**Sus scrofa Eukaryotic translation initiation factor 2B subunit delta (EIF2B4) [A0A287AKW8]**

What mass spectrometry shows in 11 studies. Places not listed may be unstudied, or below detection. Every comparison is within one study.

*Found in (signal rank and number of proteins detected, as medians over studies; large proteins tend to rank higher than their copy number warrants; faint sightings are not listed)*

- pituitary gland; rank 1400 of 6400 (1 study)
- pancreas; rank 1800 of 6500 (2 studies, 1300 to 2300)
- liver; rank 1700 of 5600 (1 study)
- pancreatic ductal organoids; rank 2400 of 8300 (1 study)
- IPEC-J2 cells (Sus scrofa with Salmonella enterica); rank 1300 of 2100 (1 study)
- lung; rank 2900 of 6100 (1 study)
- kidney; rank 2200 of 3300 (1 study)
- caudate nucleus; rank 2900 of 5100 (1 study)
- longissimus dorsi muscle; rank 3200 of 5100 (1 study)
- cerebral cortex; rank 3100 of 4600 (1 study)
- endometrium; rank 3500 of 5100 (1 study)